Arabidopsis thaliana CAC2 – Biotin carboxylase, chloroplastic [O04983]

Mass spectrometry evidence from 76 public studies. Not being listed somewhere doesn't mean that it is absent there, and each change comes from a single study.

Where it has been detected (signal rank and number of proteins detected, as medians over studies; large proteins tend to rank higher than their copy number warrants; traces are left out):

* cell suspension culture; rank 140 of 4800 (1 study)
* root; rank 160 of 5700 (6 studies, 93 to 620)
* shoot; rank 220 of 4400 (5 studies, 170 to 480)
* seedling; rank 270 of 3900 (20 studies, middle half 230 to 370)
* leaf epidermis; rank 270 of 3700 (1 study)
* rosette; rank 220 of 2500 (5 studies, 200 to 360)
* leaf epidermis (Arabidopsis thaliana with Fusarium graminearum); rank 330 of 3600 (1 study)
* seed; rank 370 of 4400 (2 studies, 280 to 460)
* leaf; rank 310 of 2100 (17 studies, middle half 260 to 460)
* cultured cells; rank 450 of 3500 (3 studies, 190 to 530)
* whole plant; rank 520 of 4600 (5 studies, 210 to 1900)
* seedling (Arabidopsis thaliana with Actinacidiphila cocklensis); rank 480 of 2400 (1 study)
* seedling (Arabidopsis thaliana with Actinacidiphila bryophytorum); rank 490 of 2400 (1 study)
* dry seed; rank 570 of 2800 (1 study)
* leaf trichomes; rank 420 of 940 (1 study)
* embryo; rank 750 of 1900 (1 study)
* mature pollen; rank 2100 of 3700 (1 study)

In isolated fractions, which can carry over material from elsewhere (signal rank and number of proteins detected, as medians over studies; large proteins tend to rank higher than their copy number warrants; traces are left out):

* leaf, chloroplasts; rank 110 of 1400 (1 study)
* cotyledon, soluble fraction; rank 130 of 1800 (1 study)
* cell suspension culture, soluble fraction; rank 380 of 6000 (1 study)
* leaf, ammonium sulfate fraction; rank 180 of 1300 (1 study)
* seed, monosomes; rank 440 of 6300 (1 study)
* seed, polysomes; rank 470 of 5300 (1 study)
* leaf, cell wall; rank 470 of 2300 (1 study)
* hypocotyl, cytosol; rank 420 of 1700 (1 study)
* shoot, thylakoids; rank 590 of 2600 (1 study)
* inflorescence, nuclei-enriched extract; rank 830 of 3200 (1 study)
* root, plasma membrane; rank 1300 of 4800 (1 study)

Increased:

* YFP-AFP2 overexpression vs Col-0 wild type [dry seeds of Arabidopsis thaliana]: 1.7× (n=3)
* G. diazotrophicus PAL5 volatiles (21 days) vs no volatiles [roots of Arabidopsis thaliana seedlings]: 2.4× (n=3)
* 48 h white light vs 0 h (etiolated) [whole seedlings of Arabidopsis thaliana Col-0 grown 3 days in the dark]: 1.6× (n=3)
* 72 h white light vs 0 h (etiolated) [whole seedlings of Arabidopsis thaliana Col-0 grown 3 days in the dark]: 1.7× (n=3)
* 96 h white light vs 0 h (etiolated) [whole seedlings of Arabidopsis thaliana Col-0 grown 3 days in the dark]: 2.3× (n=3)

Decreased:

* combined high light and chilling stress (72 h) vs control conditions, in Col-0 [rosette leaves of Arabidopsis thaliana Col-0 plants]: 1.7× (n=3)
* imbibed (48 h) vs after-ripened seeds, monosomal fraction [seeds of Arabidopsis thaliana accession Cvi-0]: 2× (n=3)
* 150 mM NaCl for 2 days vs untreated, in Col-0 [seedlings of Arabidopsis thaliana Col-0]: 1.6× (n=3)
* lincomycin vs untreated, in Col-0 [6-day-old Arabidopsis thaliana Col-0 seedlings]: 1.7× (n=3)

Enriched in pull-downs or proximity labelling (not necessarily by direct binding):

* SWP73A-YFP pull-down vs YFP-only control [anti-GFP pull-downs from three-week-old Arabidopsis thaliana plants]: 5.2× (n=6)
* SWP73B-YFP pull-down vs YFP-only control [anti-GFP pull-downs from three-week-old Arabidopsis thaliana plants]: 3.8× (n=6)
* Turbo-FMT pull-down vs Turbo-YFP pull-down [streptavidin pull-downs of biotinylated proteins from Arabidopsis thaliana seedlings]: 3.4× (n=3)
* ERC1-TurboID pull-down vs TurboID alone [streptavidin pull-downs of biotinylated proteins from Arabidopsis thaliana seedlings expressing TurboID]: 4.3× (n=3)
* TurboID-ROP6 pull-down vs TurboID-YFP alone, both mock-treated [streptavidin pull-downs from 7-day-old Arabidopsis thaliana seedlings expressing TurboID-Venus-ROP6 vs streptavidin pull-downs from 7-day-old Arabidopsis thaliana seedlings expressing TurboID-YFP]: 5.3× (n=3)
* TurboID-ROP6 pull-down vs TurboID-YFP alone, both IAA-treated [streptavidin pull-downs from 7-day-old Arabidopsis thaliana seedlings expressing TurboID-Venus-ROP6 vs streptavidin pull-downs from 7-day-old Arabidopsis thaliana seedlings expressing TurboID-YFP]: 4× (n=3)